RBM11, Splicing regulator RBM11, Homo sapiens

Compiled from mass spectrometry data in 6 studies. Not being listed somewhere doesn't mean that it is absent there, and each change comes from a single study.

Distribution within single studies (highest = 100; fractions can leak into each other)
bone cancer cell lines 100, pleura cancer cell lines 7

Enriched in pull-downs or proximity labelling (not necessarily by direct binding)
BirA*-GR pull-down vs BirA* alone, both with dexamethasone, in BioID streptavidin pull-downs of BirA*-GR from human Flp-In T-REx 293 cells vs streptavidin pull-downs of BirA* control from human Flp-In T-REx 293 cells: 5.4x (n=2)
UXT BioID vs EGFP BioID, starvation, in streptavidin pull-downs of BioID-labelled proteins from human Flp-In T-REx 293 cells: quantified only in UXT starved (n=3)
BirA*-METTL3 (N-terminal) pull-down vs NLS-BirA*, in streptavidin BioID pull-downs from human HEK293 T-REx Flp-In cells: 2.2x (n=4)
BirA*-LSD1 pull-down vs BirA*-NLS, in streptavidin pull-downs from human HEK293T cells transiently expressing BirA* fusion proteins: quantified only in LSD1 bait (n=3)
HDAC1-BirA* pull-down vs BirA*-NLS, in streptavidin pull-downs from human HEK293T cells transiently expressing BirA* fusion proteins: quantified only in HDAC1 bait (n=3)
BirA*-CoREST1 pull-down vs BirA*-NLS, in streptavidin pull-downs from human HEK293T cells transiently expressing BirA* fusion proteins: quantified only in CoREST1 bait (n=3)
BirA*-PHF21A pull-down vs BirA*-NLS, in streptavidin pull-downs from human HEK293T cells transiently expressing BirA* fusion proteins: quantified only in PHF21A bait (n=3)
myc-BirA*-TLE1 proximity labelling vs myc-BirA* alone, in streptavidin pull-downs from human U2OS cells expressing myc-BirA* constructs: quantified only in TLE1 bait (n=2)
myc-BirA*-TLE3 proximity labelling vs myc-BirA* alone, in streptavidin pull-downs from human U2OS cells expressing myc-BirA* constructs: quantified only in TLE3 bait (n=2)